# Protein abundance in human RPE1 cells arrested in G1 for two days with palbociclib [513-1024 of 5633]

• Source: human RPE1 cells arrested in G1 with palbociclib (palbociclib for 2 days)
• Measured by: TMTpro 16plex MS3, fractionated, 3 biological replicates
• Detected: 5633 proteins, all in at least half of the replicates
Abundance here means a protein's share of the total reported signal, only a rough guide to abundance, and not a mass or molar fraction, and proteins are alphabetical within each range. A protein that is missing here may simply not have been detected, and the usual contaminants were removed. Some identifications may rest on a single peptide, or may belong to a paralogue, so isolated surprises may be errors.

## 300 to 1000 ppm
• ABCF1
• ACO1
• ALDH1A3
• ALYREF
• ANP32A
• ANP32B
• ANXA3
• ANXA7
• ARHGDIA
• ARPC1B
• ARPC5
• ATAD3A
• ATXN10
• BCAP31
• BSG
• CAP2
• CAPN2
• CAPZA1
• CBR1
• CCAR2
• CD151
• CDC37
• CEP170
• CLIP1
• CPNE3
• CTPS1
• CTSB
• CYFIP1
• DARS1
• DBN1
• DDOST
• DDX19A
• DEK
• DLD
• DNAJA2
• DPP3
• DSP
• DYNC1I2
• ECHS1
• ECI2
• EFTUD2
• EIF2S2
• EIF3D
• EIF3E
• EIF5
• ESD
• ETF1
• FBL
• FUBP1
• GBE1
• GDI1
• GLS
• GNB1
• GOLGB1
• GSTK1
• H2AX
• HADHB
• HNRNPF
• HSP90AB4P
• HSPE1
• HUWE1
• IGF2BP3
• IMMT
• ITGAV
• ITGB6
• JUP
• KHDRBS1
• KHSRP
• LAMB1
• LIMA1
• LMNB2
• LRPAP1
• MAP2K2
• MARS1
• MAT2A
• MCM3
• MYBBP1A
• NAMPT
• NANS
• NARS1
• NCKAP1
• NEXN
• NNT
• NOMO3
• NSF
• NUDC
• NUTF2
• OGDH
• PABPC4
• PAK2
• PARP1
• PARP4
• PFKM
• PFN2
• PGM1
• PGM2
• PGRMC2
• PHB1
• PPP1R12A
• PREP
• PRPS2
• PSAT1
• PSMB3
• PSMC4
• PSMC6
• PSMD6
• RAB11B
• RANBP2
• RBBP4
• RCN1
• RNPEP
• RPL13
• RPL35A
• RTN4
• RUVBL2
• S100A10
• SAFB
• SCFD1
• SCP2
• SEC23IP
• SEC24D
• SEPTIN2
• SERPINB2
• SF3B1
• SNRNP70
• SNX6
• SQOR
• SRP54
• ST13
• STMN1
• THRAP3
• TM9SF3
• TMED10
• TMOD3
• TOP1
• TOP2B
• TRIM25
• TRIO
• U2AF2
• UBE2L5
• UQCRC1
• USO1
• USP7
• VAPA
• VPS35
• VPS4B
• WARS1
• WDR11
• XPNPEP1
• YBX1

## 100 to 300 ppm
• ABCF2
• ABR
• ACAA2
• ACAT1
• ACAT2
• ACIN1
• ACOT7
• ACOT9
• ACSL4
• AGPS
• AIFM1
• AIMP1
• AIMP2
• AK1
• AK2
• AKR1A1
• ALDH1B1
• ALDH7A1
• ALDH9A1
• ANXA4
• AP1G1
• AP2M1
• AP3B1
• AP3D1
• APEH
• APEX1
• APMAP
• ARF6
• ARHGAP1
• ARHGEF1
• ARIH1
• ASCC3
• ATP13A1
• ATP1B3
• ATP2B4
• ATP5PD
• ATP5PO
• ATP6V1B2
• B2M
• BAG2
• BAG3
• BCAT1
• BCLAF1
• BIN1
• BLVRA
• BZW2
• CAB39
• CACNA2D1
• CAPZA2
• CAPZB
• CARS1
• CAST
• CAT
• CBX5
• CCAR1
• CD2AP
• CD59
• CDC42
• CDV3
• CFL2
• CHD4
• CMPK1
• CNBP
• COMT
• COPS4
• COPS5
• COX4I1
• CPT1A
• CSTB
• CTNNB1
• CTSC
• CUL3
• CYC1
• DAP3
• DBNL
• DDX42
• DDX46
• DDX6
• DECR1
• DHFR
• DIAPH1
• DNAJC8
• DNM2
• DPP9
• DTYMK
• DUT
• DYNC1LI1
• DYSF
• EGFR
• EHD2
• EIF2A
• EIF2S1
• EIF3K
• EIF4A3
• EIF4G2
• ENO2
• EPHX1
• ERC1
• ERLIN1
• ESYT2
• ETHE1
• F3
• FABP5
• FAH
• FAM114A1
• FAM120A
• FAM3C
• FAP
• FARSA
• FERMT2
• FHL2
• FLII
• FLOT1
• FLOT2
• FXR1
• GALE
• GALNT2
• GBA1
• GET3
• GLO1
• GLOD4
• GLTP
• GNPNAT1
• GNS
• GOLGA3
• GOLGA4
• GOT1
• GPD2
• GRB2
• GRPEL1
• GSN
• GSTM3
• GTF2I
• HECTD1
• HEXB
• HGS
• HMGA1
• HMGCS1
• HNRNPDL
• HNRNPUL2
• HPRT1
• HSD17B4
• HSDL2
• IARS2
• IDE
• IDH3B
• IFI16
• IGFBP7
• IKBIP
• ILK
• INF2
• IPO4
• ITGA2
• ITGA5
• ITPR3
• KATNAL2
• KPNA4
• KPNA6
• LACTB
• LAMC1
• LAP3
• LARP1
• LETM1
• LGALS3
• LIMS1
• LMAN2
• LRRC47
• LRRFIP1
• LUC7L2
• LXN
• MACROH2A1
• MAGED2
• MANF
• MAP1A
• MAPRE1
• MEAK7
• METAP2
• MIF
• MLEC
• MOGS
• MPRIP
• MRPL12
• MTAP
• MTR
• MYH14
• MYO1B
• MYO6
• NAA10
• NAA50
• NCEH1
• NHERF1
• NIT2
• NNMT
• NOLC1
• NOP2
• NOP56
• NOP58
• NPLOC4
• NRBP1
• NRDC
• NSUN2
• NT5C2
• NT5DC2
• NUDT21
• NUDT5
• NUP205
• NUP50
• NUP93
• OGA
• OPA1
• OPTN
• OXSR1
• PACSIN2
• PALLD
• PAPSS1
• PARVA
• PCMT1
• PDAP1
• PDHB
• PDLIM1
• PES1
• PFAS
• PFDN6
• PFKL
• PGM3
• PICALM
• PITPNA
• PLAA
• PLOD1
• POR
• PPA2
• PPFIBP1
• PPID
• PPIF
• PPP1R7
• PPP2CB
• PPP2R2A
• PRKAR1A
• PRMT5
• PRPF19
• PRPF40A
• PRPS1
• PRRC2C
• PSIP1
• PSMB1
• PSMB4
• PSMB7
• PSMD14
• PSMD4
• PSMD7
• PSME3
• PSPC1
• PTPA
• PTPN11
• PUF60
• PXN
• RAB14
• RAB2A
• RAB3GAP2
• RAD23B
• RALA
• RALY
• RAPH1
• RBM12
• RBM14
• RBM25
• RBM39
• RCC2
• RCN2
• RDX
• RETSAT
• RO60
• RPA1
• RPL18
• RPL19
• RPL22
• RPL26
• RPL27
• RPL29
• RPL35
• RPL36
• RPL36A
• RPL37A
• RPN2
• RPS24
• RRM1
• RRP12
• RSU1
• S100A16
• SACM1L
• SAE1
• SCRN1
• SDHA
• SEC13
• SEC22B
• SEC23A
• SEC24C
• SEPTIN3
• SF3A1
• SLC16A3
• SLC25A1
• SLC25A24
• SLFN5
• SMC1A
• SMC2
• SMC3
• SMG1
• SMS
• SNRPA
• SNRPD2
• SNRPD3
• SNU13
• SNX3
• SOD1
• SPART
• SRPRA
• SRRT
• SRSF1
• SRSF6
• SSR1
• STAT6
• SUCLG1
• SUCLG2
• SUGT1
• SUPT16H
• TBC1D2
• TCERG1
• TES
• TFAM
• THY1
• TIMM44
• TJP1
• TJP2
• TLN2
• TMEM43
• TMX1
• TMX3
• TNKS1BP1
• TNS3
• TOMM34
• TOMM70
• TPD52L2
• TRIOBP
• TRIP6
• TWF2
• TXLNA
• TXNDC12
• U2AF1
• UBA2
• UBA6
• UBAP2L
• UBE2D3
• UBE2I
• UFL1
• UNC45A
• UQCRC2
• UTRN
• VASP
• VPS29
• YWHAH
• ZC3H15
• ZC3HAV1